**NCU07991 (DUF292 domain-containing protein) in Neurospora crassa**

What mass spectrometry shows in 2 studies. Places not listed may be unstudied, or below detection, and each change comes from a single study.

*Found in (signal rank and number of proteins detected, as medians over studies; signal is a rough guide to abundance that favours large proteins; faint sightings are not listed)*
mycelium  no. 1300 of 3600 (1 study)
conidia  no. 1500 of 3600 (1 study)
cultured cells  no. 1800 of 3600 (1 study)